## Amuc_2043 (RND efflux system, outer membrane lipoprotein, NodT family), Akkermansia muciniphila

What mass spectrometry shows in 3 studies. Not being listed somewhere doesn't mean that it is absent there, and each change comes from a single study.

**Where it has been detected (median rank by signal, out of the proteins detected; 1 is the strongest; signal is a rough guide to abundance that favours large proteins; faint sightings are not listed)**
cultured cells — no. 270 of 570 (2 studies, 250 to 280)
feces (Mus musculus with Bacteroides caecimuris with Akkermansia muciniphila) — no. 1300 of 3900 (1 study)

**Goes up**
added Akkermansia muciniphila vs Bacteroides caecimuris alone, in control mice [feces of gnotobiotic mice colonized with Bacteroides caecimuris]: quantified only in wild type, +Akkermansia (n=6)
added Akkermansia muciniphila vs Bacteroides caecimuris alone, in Hsp60-deleted mice [feces of gnotobiotic mice colonized with Bacteroides caecimuris]: quantified only in Hsp60 deletion, +Akkermansia (n=6)